## Proximity partners of Rab25 in human A2780 ovarian cancer cells by BioID

Rab25 is an epithelial member of the Rab11 family of small GTPases; it regulates recycling of integrins and is linked to the aggressiveness of ovarian and other cancers. Human A2780 ovarian cancer cells stably expressed Rab25 fused to the promiscuous biotin ligase BirA* at low levels. Biotinylated neighbours were isolated on streptavidin and compared with those labelled by BirA* alone in the cytoplasm.

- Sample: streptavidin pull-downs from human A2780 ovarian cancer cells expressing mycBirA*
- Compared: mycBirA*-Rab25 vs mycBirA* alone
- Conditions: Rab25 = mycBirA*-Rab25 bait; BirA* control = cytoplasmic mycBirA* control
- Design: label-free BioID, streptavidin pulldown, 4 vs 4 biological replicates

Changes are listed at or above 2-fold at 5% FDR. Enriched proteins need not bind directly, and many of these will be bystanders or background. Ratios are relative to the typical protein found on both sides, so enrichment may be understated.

Of 577 proteins tested, 113 were enriched.

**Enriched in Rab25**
Ras-related protein Rab-25 (RAB25): 1100×, 4/4 agree; Rab11 family-interacting protein 5 (RAB11FIP5): 110×, 4/4 agree; Cation-independent mannose-6-phosphate receptor (IGF2R): 61×, 4/4 agree; Amino acid transporter heavy chain SLC3A2 (SLC3A2): 23×, 4/4 agree; Sorting nexin-1 (SNX1): 10×, 4/4 agree; Tumor protein D54 (TPD52L2): 7.8×, 4/4 agree; SH3 domain-binding protein 5-like (SH3BP5L): 7.7×, 4/4 agree; Epidermal growth factor receptor (EGFR): 7.3×, 4/4 agree; Protein SGT1 homolog (SUGT1): 6×, 4/4 agree; Desmoglein-2 (DSG2): 5.8×, 4/4 agree; Catenin delta-1 (CTNND1): 5.6×, 4/4 agree; Ephrin type-A receptor 2 (EPHA2): 5.5×, 4/4 agree; Sorting nexin-2 (SNX2): 5.3×, 4/4 agree; Sorting nexin-6 (SNX6): 4.7×, 4/4 agree; Mitochondrial antiviral-signaling protein (MAVS): 4.4×, 4/4 agree; Extended synaptotagmin-1 (ESYT1): 4.2×, 4/4 agree; Zinc finger CCCH-type antiviral protein 1 (ZC3HAV1): 4.1×, 4/4 agree; Protein FAM91A1 (FAM91A1): 4×, 4/4 agree; Golgi reassembly-stacking protein 2 (GORASP2): 4×, 4/4 agree; TBC1 domain family member 15 (TBC1D15): 3.9×, 4/4 agree; Clathrin interactor 1 (CLINT1): 3.9×, 4/4 agree; Calcyclin-binding protein (CACYBP): 3.6×, 4/4 agree; Lamina-associated polypeptide 2, isoform alpha (TMPO): 3.1×, 4/4 agree; WD repeat-containing protein 44 (WDR44): 3.1×, 4/4 agree; Protein Niban 2 (NIBAN2): 2.9×, 4/4 agree; Ras-related protein Rab-7a (RAB7A): 2.7×, 4/4 agree; Reticulon-4 (RTN4): 2.6×, 4/4 agree.
Dynamin-1-like protein (DNM1L): 2.6×, 4/4 agree; Thyroid receptor-interacting protein 11 (TRIP11): 2.4×, 4/4 agree; Protein LYRIC (MTDH): 2.4×, 4/4 agree; Acyl-protein thioesterase 2 (LYPLA2): 2.4×, 4/4 agree; Coactosin-like protein (COTL1): 2.4×, 2/2 agree; ADP-ribosylation factor GTPase-activating protein 1 (ARFGAP1): 2.4×, 4/4 agree; Ankycorbin (RAI14): 2.2×, 4/4 agree; Disks large homolog 1 (DLG1): 2×, 4/4 agree.

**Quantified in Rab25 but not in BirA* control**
Rho GTPase-activating protein 1 (ARHGAP1): 4/4 replicates; Podocalyxin (PODXL): 4/4 replicates; Synaptosomal-associated protein 23 (SNAP23): 4/4 replicates; CD44 antigen (CD44): 4/4 replicates; TBC1 domain family member 2B (TBC1D2B): 4/4 replicates; Integrin beta-5 (ITGB5): 4/4 replicates; Rab GTPase-activating protein 1 (RABGAP1): 4/4 replicates; Vesicle-associated membrane protein 3 (VAMP3): 4/4 replicates.
Low-density lipoprotein receptor-related protein 8 (LRP8): 4/4 replicates; Rho GTPase-activating protein 12 (ARHGAP12): 4/4 replicates; Receptor-type tyrosine-protein phosphatase eta (PTPRJ): 4/4 replicates; Arfaptin-1 (ARFIP1): 4/4 replicates; DCC-interacting protein 13-beta (APPL2): 4/4 replicates; Syntaxin-7 (STX7): 4/4 replicates; Rab proteins geranylgeranyltransferase component A 2 (CHML): 4/4 replicates; Formin-like protein 1 (FMNL1): 4/4 replicates.
Cell surface hyaluronidase CEMIP2 (CEMIP2): 4/4 replicates; Semaphorin-4C (SEMA4C): 4/4 replicates; Secretory carrier-associated membrane protein 1 (SCAMP1): 4/4 replicates; Kin of IRRE-like protein 1 (KIRREL1): 4/4 replicates; A-kinase anchor protein 10, mitochondrial (AKAP10): 4/4 replicates; Membrane-associated progesterone receptor component 2 (PGRMC2): 4/4 replicates; Metalloreductase STEAP3 (STEAP3): 4/4 replicates; Golgin subfamily A member 5 (GOLGA5): 4/4 replicates.
Discoidin, CUB and LCCL domain-containing protein 2 (DCBLD2): 4/4 replicates; Sodium-coupled neutral amino acid symporter 1 (SLC38A1): 4/4 replicates; Tyrosine-protein phosphatase non-receptor type 1 (PTPN1): 4/4 replicates; Amyloid beta precursor protein binding family B member 2 (APBB2): 4/4 replicates; Synaptosomal-associated protein 29 (SNAP29): 4/4 replicates; Protein phosphatase 1 regulatory subunit 37 (PPP1R37): 4/4 replicates; Rab11 family-interacting protein 2 (RAB11FIP2): 4/4 replicates; Protein numb homolog (NUMB): 4/4 replicates.
Protein HEG homolog 1 (HEG1): 4/4 replicates; Bridge-like lipid transfer protein family member 3B (BLTP3B): 4/4 replicates; G-protein coupled receptor 176 (GPR176): 4/4 replicates; GRIP1-associated protein 1 (GRIPAP1): 4/4 replicates; Syntaxin-12 (STX12): 4/4 replicates; EF-hand calcium-binding domain-containing protein 4B (CRACR2A): 4/4 replicates; ADP-ribosylation factor-like protein 13B (ARL13B): 4/4 replicates; Neprilysin (MME): 4/4 replicates.
Protein sprouty homolog 4 (SPRY4): 4/4 replicates; Na(+)/H(+) exchange regulatory cofactor NHE-RF1 (NHERF1): 4/4 replicates; Switch-associated protein 70 (SWAP70): 4/4 replicates; Oxysterol-binding protein-related protein 9 (OSBPL9): 4/4 replicates; Interleukin-6 receptor subunit beta (IL6ST): 4/4 replicates; Cell surface glycoprotein MUC18 (MCAM): 4/4 replicates; Exocyst complex component 3 (EXOC3): 4/4 replicates; Pleckstrin homology domain-containing family O member 2 (PLEKHO2): 4/4 replicates.
Syntaxin-5 (STX5): 4/4 replicates; Nectin-3 (NECTIN3): 4/4 replicates; Sodium-dependent neutral amino acid transporter B(0)AT2 (SLC6A15): 4/4 replicates; SCY1-like protein 2 (SCYL2): 4/4 replicates; Platelet endothelial aggregation receptor 1 (PEAR1): 4/4 replicates; TBC1 domain family member 5 (TBC1D5): 4/4 replicates; Vesicle-associated membrane protein 2 (VAMP2): 4/4 replicates; Threonylcarbamoyladenosine tRNA methylthiotransferase (CDKAL1): 4/4 replicates.
Immunoglobulin-like domain-containing receptor 2 (ILDR2): 4/4 replicates; Protein-L-isoaspartate(D-aspartate) O-methyltransferase (PCMT1): 4/4 replicates; Neutral amino acid transporter B(0) (SLC1A5): 4/4 replicates; Zinc finger FYVE domain-containing protein 16 (ZFYVE16): 4/4 replicates; EH domain-containing protein 4 (EHD4): 4/4 replicates; Emerin (EMD): 4/4 replicates; Leucyl-cystinyl aminopeptidase (LNPEP): 4/4 replicates; Inositol polyphosphate 5-phosphatase OCRL (OCRL): 4/4 replicates.
Rab GTPase-binding effector protein 1 (RABEP1): 4/4 replicates; Nectin-2 (NECTIN2): 4/4 replicates; RAB11-binding protein RELCH (RELCH): 4/4 replicates; RUN and FYVE domain-containing protein 1 (RUFY1): 4/4 replicates; Aldehyde dehydrogenase family 3 member A2 (ALDH3A2): 4/4 replicates; Disintegrin and metalloproteinase domain-containing protein 9 (ADAM9): 4/4 replicates; Vacuolar protein sorting-associated protein 8 homolog (VPS8): 4/4 replicates; Golgi resident protein GCP60 (ACBD3): 4/4 replicates.
Vesicle-associated membrane protein-associated protein B/C (VAPB): 4/4 replicates; Inner nuclear membrane protein Man1 (LEMD3): 4/4 replicates; G protein-regulated inducer of neurite outgrowth 1 (GPRIN1): 4/4 replicates; Endothelin-converting enzyme 1 (ECE1): 4/4 replicates; Integrin alpha-2 (ITGA2): 4/4 replicates; Desmocollin-2 (DSC2): 4/4 replicates.

The environment of Rab25 closely resembles that of Rab11a, with RAB11FIP5 the most enriched protein after the bait. Other prominent entries are the mannose-6-phosphate receptor IGF2R, the sorting nexins SNX1, SNX2 and SNX6, and the Rab GAP TBC1D2B. Several adhesion and migration receptors are also enriched, including CD44, integrin beta-5, EPHA2 and podocalyxin, in line with Rab25's role in moving cargo to the front of migrating cells.